**Gamma-soluble NSF attachment protein (NAPG), Bos taurus**

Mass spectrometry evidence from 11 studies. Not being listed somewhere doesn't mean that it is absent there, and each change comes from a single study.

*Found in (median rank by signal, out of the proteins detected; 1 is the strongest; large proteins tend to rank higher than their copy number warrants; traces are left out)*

  arcuate nucleus; rank 700 of 4300 (1 study)
  testis; rank 1100 of 4400 (1 study)
  milk somatic cells; rank 670 of 1500 (1 study)
  8-12 cell embryo; rank 710 of 1600 (1 study)
  cerebral cortex; rank 650 of 1200 (1 study)
  MDBK cells (Bos taurus with Caprine alphaherpesvirus 1); rank 1100 of 3100 (1 study)
  MDBK cells; rank 1100 of 3100 (1 study)
  4-6 cell embryo; rank 900 of 1600 (1 study)
  kidney; rank 1700 of 5200 (1 study)
  anterior pituitary; rank 1700 of 3800 (1 study)
  granulosa cells; rank 2200 of 4100 (1 study)

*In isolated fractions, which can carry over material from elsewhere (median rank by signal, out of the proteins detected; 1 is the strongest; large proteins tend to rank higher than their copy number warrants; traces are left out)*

  seminal plasma, extracellular vesicles; rank 350 of 1800 (1 study)
  rod outer segments, membranes; rank 480 of 2900 (1 study)